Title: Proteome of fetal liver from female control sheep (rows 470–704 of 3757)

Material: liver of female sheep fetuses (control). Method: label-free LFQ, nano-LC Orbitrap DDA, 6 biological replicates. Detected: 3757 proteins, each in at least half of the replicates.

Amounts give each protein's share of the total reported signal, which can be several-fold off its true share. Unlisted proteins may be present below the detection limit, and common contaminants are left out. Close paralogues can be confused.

RBBP4 (Histone-binding protein RBBP4) from Bos taurus: 0.027%; DLD (Dihydrolipoyl dehydrogenase) from Ovis aries: 0.027%; HAAO (3-hydroxyanthranilate 3,4-dioxygenase) from Ovis aries: 0.027%; STIP1 (Stress-induced-phosphoprotein 1) from Bos taurus: 0.027%; APOB (Apolipoprotein B) from Ovis aries: 0.027%; HMBS (Porphobilinogen deaminase) from Sus scrofa: 0.027%; RPS15 (Small ribosomal subunit protein uS19) from Bos taurus: 0.027%; EIF4A2 (Eukaryotic initiation factor 4A-II) from Bos taurus: 0.027%; HDGF (Heparin binding growth factor) from Ovis aries: 0.027%; SFPQ (Splicing factor proline and glutamine rich) from Bos taurus: 0.027%; CTSB (Cathepsin B) from Ovis aries: 0.027%; EIF2S3 (Eukaryotic translation initiation factor 2 subunit 3) from Bos taurus: 0.027%; LMNB1 (Lamin B1) from Sus scrofa: 0.027%; IPO5 (Importin 5) from Ovis aries: 0.026%; PKM (Pyruvate kinase) from Ovis aries: 0.026%.
LRRC59 (Leucine-rich repeat-containing protein 59) from Bos taurus: 0.026%; RPL27A (Large ribosomal subunit protein uL15) from Bos taurus: 0.026%; PPP1CB (Serine/threonine-protein phosphatase PP1-beta catalytic subunit) from Bos taurus: 0.026%; PARP1 from Ovis aries: 0.026%; PTGES3 (Prostaglandin E synthase 3) from Bos taurus: 0.026%; AP2A1 (AP-2 complex subunit alpha) from Ovis aries: 0.026%; RPS19 (Small ribosomal subunit protein eS19) from Bos taurus: 0.026%; MAP4 (Microtubule-associated protein) from Ovis aries: 0.026%; AGT (Angiotensinogen) from Ovis aries: 0.026%; SSR4 (Translocon-associated protein subunit delta) from Bos taurus: 0.026%; PECR (Peroxisomal trans-2-enoyl-CoA reductase) from Ovis aries: 0.025%; RPS17 (Small ribosomal subunit protein eS17) from Bos taurus: 0.025%; AGXT (Serine--pyruvate aminotransferase) from Bos taurus: 0.025%; DBT (Dihydrolipoamide acetyltransferase component of pyruvate dehydrogenase complex) from Ovis aries: 0.025%; PCCB (Propionyl-CoA carboxylase beta chain, mitochondrial) from Bos taurus: 0.025%.
PSMA1 (Proteasome subunit alpha type-1) from Bos taurus: 0.025%; PRPF19 (Pre-mRNA-processing factor 19) from Bos taurus: 0.025%; CTH (Cystathionine gamma-lyase) from Ovis aries: 0.025%; HSD11B1 (11-beta-hydroxysteroid dehydrogenase 1) from Ovis aries: 0.025%; TTR (Transthyretin) from Ovis aries: 0.025%; P4HB (Protein disulfide-isomerase) from Bos taurus: 0.025%; SLC27A2 (Solute carrier family 27 member 2) from Ovis aries: 0.025%; ACLY (ATP-citrate synthase) from Ovis aries: 0.025%; SLC25A6 from Ovis aries: 0.025%; LOC101106409 (Uncharacterized protein) from Ovis aries: 0.024%; TTLL12 (Tubulin tyrosine ligase like 12) from Ovis aries: 0.024%; LDHA (L-lactate dehydrogenase A chain) from Bos taurus: 0.024%; LTA4H (Leukotriene A(4) hydrolase) from Ovis aries: 0.024%; CAPZB (F-actin-capping protein subunit beta) from Bos taurus: 0.024%; RPL38 (Large ribosomal subunit protein eL38) from Bos taurus: 0.024%.
PCCA (Propionyl-CoA carboxylase alpha subunit) from Ovis aries: 0.024%; LOC101119050 (Uncharacterized protein) from Ovis aries: 0.024%; TFRC (Transferrin receptor) from Ovis aries: 0.024%; NCL (Uncharacterized protein) from Ovis aries: 0.024%; TMED9 (Transmembrane p24 trafficking protein 9) from Sus scrofa: 0.024%; AKR7A2 (AKR7A2 protein) from Bos taurus: 0.023%; ANXA4 (Annexin) from Ovis aries: 0.023%; CES1 (Carboxylic ester hydrolase) from Bos taurus: 0.023%; PLG (Plasminogen) from Ovis aries: 0.023%; MTCH2 (Mitochondrial carrier homolog 2) from Bos taurus: 0.023%; SHMT2 (Serine hydroxymethyltransferase, mitochondrial) from Bos taurus: 0.023%; HSPA4 (Uncharacterized protein) from Ovis aries: 0.023%; KHSRP (KH-type splicing regulatory protein) from Bos taurus: 0.023%; CRAT (Carnitine O-acetyltransferase) from Ovis aries: 0.023%; AMACR (Alpha-methylacyl-CoA racemase) from Ovis aries: 0.023%.
W5PCR3 (Uncharacterized protein) from Ovis aries: 0.023%; CAP1 (Adenylyl cyclase-associated protein 1) from Bos taurus: 0.023%; ATP1B1 (Sodium/potassium-transporting ATPase subunit beta-1) from Ovis aries: 0.023%; RANBP1 (Ran-specific GTPase-activating protein) from Bos taurus: 0.023%; DDX31 (RNA helicase) from Ovis aries: 0.022%; HEBP1 (Heme binding protein 1) from Ovis aries: 0.022%; ATIC (5-aminoimidazole-4-carboxamide ribonucleotide formyltransferase/IMP cyclohydrolase) from Ovis aries: 0.022%; MCM7 (DNA helicase) from Ovis aries: 0.022%; PSMD5 (Proteasome 26S subunit, non-ATPase 5) from Ovis aries: 0.022%; PCYOX1 (Prenylcysteine oxidase 1) from Bos taurus: 0.022%; GALE (UDP-galactose-4-epimerase) from Ovis aries: 0.022%; FETUB (Fetuin B) from Ovis aries: 0.022%; AK3 (GTP:AMP phosphotransferase AK3, mitochondrial) from Bos taurus: 0.022%; AP1B1 (AP complex subunit beta) from Bos taurus: 0.022%; RPL8 (Large ribosomal subunit protein uL2) from Bos taurus: 0.022%.
MT-CO2 (Cytochrome c oxidase subunit 2) from Capra hircus: 0.022%; BSG (Basigin (Ok blood group)) from Ovis aries: 0.022%; NADK2 (NAD kinase 2, mitochondrial) from Ovis aries: 0.022%; TXNDC5 (Thioredoxin domain containing 5) from Ovis aries: 0.022%; ARF1/ARF3 (ADP-ribosylation factor 1) from Bos taurus: 0.022%; HNRNPR (Heterogeneous nuclear ribonucleoprotein R) from Bos taurus: 0.022%; ITIH2 (Inter-alpha-trypsin inhibitor heavy chain 2) from Ovis aries: 0.022%; MAOB (Amine oxidase [flavin-containing] B) from Bos taurus: 0.022%; CKAP4 (Cytoskeleton associated protein 4) from Bos taurus: 0.022%; S100A11 (Protein S100) from Ovis aries: 0.022%; SULT1C4 (Sulfotransferase) from Ovis aries: 0.022%; ATP5MG (ATP synthase F(0) complex subunit g, mitochondrial) from Bos taurus: 0.021%; RPS9 (Small ribosomal subunit protein uS4) from Bos taurus: 0.021%; GCN1 (GCN1, eIF2 alpha kinase activator homolog) from Ovis aries: 0.021%; PSMD1 (PSMD1 protein) from Bos taurus: 0.021%.
KARS (Lysine--tRNA ligase) from Bos taurus: 0.021%; CFDP2 (Craniofacial development protein 2) from Bos taurus: 0.021%; COMT (Catechol O-methyltransferase) from Equus caballus: 0.021%; ADAM19 (ADAM metallopeptidase domain 19) from Equus caballus: 0.021%; TMED10 (Transmembrane emp24 domain-containing protein 10) from Bos taurus: 0.021%; TAGLN2 (Transgelin-2) from Bos taurus: 0.021%; COMT (Catechol O-methyltransferase) from Bos taurus: 0.021%; W5PBJ1 (Uncharacterized protein) from Ovis aries: 0.021%; IQGAP1 (IQ motif containing GTPase activating protein 1) from Ovis aries: 0.021%; PITRM1 (Pitrilysin metallopeptidase 1) from Ovis aries: 0.021%; COX5A (Cytochrome c oxidase subunit 5A, mitochondrial) from Bos taurus: 0.021%; ABAT (4-aminobutyrate aminotransferase) from Bos taurus: 0.021%; AHNAK (AHNAK nucleoprotein) from Ovis aries: 0.021%; DECR2 (2,4-dienoyl-CoA reductase 2) from Ovis aries: 0.021%; HNRNPAB (Uncharacterized protein) from Equus caballus: 0.021%.
W5NTA0 (Uncharacterized protein) from Ovis aries: 0.021%; VPS35 (Vacuolar protein sorting-associated protein 35) from Bos taurus: 0.021%; COX4I1 (Cytochrome c oxidase subunit 4 isoform 1, mitochondrial) from Bos taurus: 0.021%; CATHL1 (Cathelicidin-1) from Ovis aries: 0.021%; COPB2 (Coatomer subunit beta') from Bos taurus: 0.02%; CISD1 (CDGSH iron-sulfur domain-containing protein 1) from Bos taurus: 0.02%; MCM5 (DNA helicase) from Ovis aries: 0.02%; MANF (Mesencephalic astrocyte-derived neurotrophic factor) from Bos taurus: 0.02%; SNRPD3 (Small nuclear ribonucleoprotein D3 polypeptide) from Sus scrofa: 0.02%; CBR1 (Carbonyl reductase [NADPH] 1) from Bos taurus: 0.02%; EIF3A (Eukaryotic translation initiation factor 3 subunit A) from Equus caballus: 0.02%; HAL (Histidine ammonia-lyase) from Ovis aries: 0.02%; HSPG2 (Heparan sulfate proteoglycan 2) from Bos taurus: 0.02%; NAP1L1 (Nucleosome assembly protein 1-like 1) from Bos taurus: 0.02%; BLVRB (Biliverdin reductase B) from Ovis aries: 0.02%.
PHYH (Phytanoyl-CoA 2-hydroxylase) from Ovis aries: 0.02%; RPS24 (Small ribosomal subunit protein eS24) from Bos taurus: 0.02%; POR (NADPH--cytochrome P450 reductase) from Bos taurus: 0.02%; ECH1 (Enoyl-CoA hydratase 1) from Ovis aries: 0.02%; PSMA2 (Proteasome subunit alpha type-2) from Bos taurus: 0.02%; NUTF2 (Nuclear transport factor 2) from Bos taurus: 0.02%; ZC3H4 (Uncharacterized protein) from Bos taurus: 0.02%; BANF1 (Barrier-to-autointegration factor) from Bos taurus: 0.019%; ACAD11 (Acyl-CoA dehydrogenase family member 11) from Ovis aries: 0.019%; LMAN2 (Lectin, mannose binding 2) from Ovis aries: 0.019%; NAPA (Alpha-soluble NSF attachment protein) from Bos taurus: 0.019%; ACO2 (Aconitate hydratase, mitochondrial) from Ovis aries: 0.019%; LOC101110177 (UDP-glucuronosyltransferase) from Ovis aries: 0.019%; TALDO1 (Transaldolase) from Bos taurus: 0.019%; DECR1 (2,4-dienoyl-CoA reductase 1) from Ovis aries: 0.019%.
MDH2 (Malate dehydrogenase) from Equus caballus: 0.019%; RPS20 (Small ribosomal subunit protein uS10) from Bos taurus: 0.019%; DIAPH1 (Diaphanous related formin 1) from Ovis aries: 0.019%; CACYBP (Calcyclin-binding protein) from Bos taurus: 0.019%; ITGB1 (Integrin beta-1) from Ovis aries: 0.019%; PON2 (Uncharacterized protein) from Ovis aries: 0.019%; RARS1 (Arginine--tRNA ligase, cytoplasmic) from Bos taurus: 0.019%; Oas1 (2-5 oligoadenylate synthetase 1) from Sus scrofa: 0.019%; ATP1A1 (Sodium/potassium-transporting ATPase subunit alpha-1) from Ovis aries: 0.019%; PRPF8 (Pre-mRNA processing factor 8) from Equus caballus: 0.019%; MIB1 (Mindbomb E3 ubiquitin protein ligase 1) from Ovis aries: 0.019%; DYNLL2 (Dynein light chain 2, cytoplasmic) from Bos taurus: 0.019%; RPS14 (Ribosomal protein S14) from Equus caballus: 0.019%; RPS27A/UBA52 (Ubiquitin-ribosomal protein eS31 fusion protein) from Bos taurus: 0.019%; TM6SF2 (Transmembrane 6 superfamily member 2) from Sus scrofa: 0.019%.
RPL17 (Large ribosomal subunit protein uL22) from Bos taurus: 0.019%; OAT (Ornithine aminotransferase, mitochondrial) from Bos taurus: 0.019%; RPS6KA3 (Ribosomal protein S6 kinase) from Bos taurus: 0.019%; MCM2 (DNA helicase) from Bos taurus: 0.019%; SEPTIN2 (Septin-2) from Bos taurus: 0.019%; HNRNPH1 (Heterogeneous nuclear ribonucleoprotein H1) from Sus scrofa: 0.019%; CAPZA1 (F-actin-capping protein subunit alpha-1) from Sus scrofa: 0.018%; NDUFA4 (Cytochrome c oxidase subunit NDUFA4) from Bos taurus: 0.018%; LOC101117129 (Uncharacterized protein) from Ovis aries: 0.018%; AMDHD1 (Amidohydrolase domain containing 1) from Ovis aries: 0.018%; RPL23A (Large ribosomal subunit protein uL23) from Bos taurus: 0.018%; TUBB4A (Tubulin beta-4A chain) from Bos taurus: 0.018%; EFTUD2 (116 kDa U5 small nuclear ribonucleoprotein component) from Bos taurus: 0.018%; ATP5MF (ATP synthase F(0) complex subunit f, mitochondrial) from Bos taurus: 0.018%; XPO1 (Exportin 1) from Equus caballus: 0.018%.
NUCB1 (Nucleobindin 1) from Ovis aries: 0.018%; SNX2 (Sorting nexin-2) from Bos taurus: 0.018%; PRKCSH (Protein kinase C substrate 80K-H) from Ovis aries: 0.018%; PSMA5 (Proteasome subunit alpha type-5) from Bos taurus: 0.018%; TOMM70 (Translocase of outer mitochondrial membrane 70) from Bos taurus: 0.018%; ACOX1 (Acyl-coenzyme A oxidase) from Capra hircus: 0.018%; RPL15 (Large ribosomal subunit protein eL15) from Bos taurus: 0.018%; RPL18A (Large ribosomal subunit protein eL20) from Bos taurus: 0.018%; SEPTIN7 (Septin-7) from Bos taurus: 0.018%; TMPO (Uncharacterized protein) from Bos taurus: 0.018%; AOX1 (Aldehyde oxidase 1) from Ovis aries: 0.018%; UGP2 (UTP--glucose-1-phosphate uridylyltransferase) from Bos taurus: 0.018%; CRIP2 (Cysteine-rich protein 2) from Bos taurus: 0.018%; SERBP1 (SERPINE1 mRNA binding protein 1) from Bos taurus: 0.018%; YBX1 (Uncharacterized protein) from Sus scrofa: 0.018%.
RPS18 (Small ribosomal subunit protein uS13) from Bos taurus: 0.017%; CTNNB1 (Catenin beta-1) from Bos taurus: 0.017%; ERO1A (Endoplasmic reticulum oxidoreductase 1 alpha) from Ovis aries: 0.017%; ATP5MK (ATP synthase F(0) complex subunit k, mitochondrial) from Bos taurus: 0.017%; EIF3F (Eukaryotic translation initiation factor 3 subunit F) from Bos taurus: 0.017%; MCM3 (DNA helicase) from Ovis aries: 0.017%; RPL11 (Large ribosomal subunit protein uL5) from Bos taurus: 0.017%; RTCB (RNA-splicing ligase RtcB homolog) from Bos taurus: 0.017%; GLDC (Glycine cleavage system P protein) from Bos taurus: 0.017%; HBM (Hemoglobin subunit mu) from Bos taurus: 0.017%; GRHPR (Glyoxylate and hydroxypyruvate reductase) from Bos taurus: 0.017%; H6PD (Hexose-6-phosphate dehydrogenase/glucose 1-dehydrogenase) from Ovis aries: 0.017%; EPM2AIP1 (EPM2A interacting protein 1) from Ovis aries: 0.017%; PSMA4 (Proteasome subunit alpha type-4) from Bos taurus: 0.017%; LASP1 (LIM and SH3 domain protein 1) from Bos taurus: 0.017%.
NDUFA9 (Uncharacterized protein) from Ovis aries: 0.017%; ARPC1A (Actin-related protein 2/3 complex subunit 1A) from Bos taurus: 0.017%; ALDOA (Fructose-bisphosphate aldolase) from Bos taurus: 0.017%; ALDH2 (Aldehyde dehydrogenase, mitochondrial) from Sus scrofa: 0.017%; HEXB (Beta-hexosaminidase) from Ovis aries: 0.017%; NANS (N-acetylneuraminate synthase) from Bos taurus: 0.017%; SUOX (Sulfite oxidase) from Ovis aries: 0.017%; RPL14 (Large ribosomal subunit protein eL14) from Bos taurus: 0.017%; PSMB1 (Proteasome subunit beta type-1) from Bos taurus: 0.017%; SNRNP200 (Small nuclear ribonucleoprotein U5 subunit 200) from Bos taurus: 0.017%; PRODH2 (Hydroxyproline dehydrogenase) from Bos taurus: 0.017%; CUL4B (Cullin 4B) from Bos taurus: 0.017%; CYB5R3 (NADH-cytochrome b5 reductase 3) from Bos taurus: 0.017%; LOC101115671 (Uncharacterized protein) from Ovis aries: 0.017%; COL6A3 (Collagen type VI alpha 3 chain) from Ovis aries: 0.017%.
APEH (Acylaminoacyl-peptide hydrolase) from Ovis aries: 0.017%; VAT1 (Vesicle amine transport 1) from Bos taurus: 0.017%; PSMC5 (26S proteasome regulatory subunit 8) from Bos taurus: 0.017%; PPA2 (pyrophosphatase (Inorganic) 2) from Bos taurus: 0.016%; PBLD (Phenazine biosynthesis like protein domain containing) from Ovis aries: 0.016%; RRM1 (Ribonucleoside-diphosphate reductase) from Bos taurus: 0.016%; EIF3D (Eukaryotic translation initiation factor 3 subunit D) from Bos taurus: 0.016%; CTNND1 (Catenin delta 1) from Ovis aries: 0.016%; SERPINB1 (Serpin peptidase inhibitor clade B ovalbumin member 1) from Ovis aries: 0.016%; EHD3 (EH domain containing 3) from Ovis aries: 0.016%; SET (SET nuclear oncogene) from Bos taurus: 0.016%; GOT1 (Aspartate aminotransferase, cytoplasmic) from Sus scrofa: 0.016%; PEG10 (Uncharacterized protein) from Ovis aries: 0.016%; CLIC4 (Chloride intracellular channel protein 4) from Bos taurus: 0.016%; RBMX (RNA-binding motif protein, X chromosome) from Bos taurus: 0.016%.
PSMC4 (26S proteasome regulatory subunit 6B) from Bos taurus: 0.016%; SLC25A3 (Uncharacterized protein) from Ovis aries: 0.016%; GPX1 (Glutathione peroxidase 1) from Bos taurus: 0.016%; TPP1 (Tripeptidyl peptidase 1) from Ovis aries: 0.016%; EIF3M (Eukaryotic translation initiation factor 3 subunit M) from Bos taurus: 0.016%; NUP205 (Nucleoporin 205) from Sus scrofa: 0.016%; GNB1 (G protein subunit beta 1) from Ovis aries: 0.016%; DSP (Desmoplakin) from Bos taurus: 0.016%; RPL13 (Large ribosomal subunit protein eL13) from Bos taurus: 0.016%; H2AFY (Core histone macro-H2A) from Sus scrofa: 0.016%.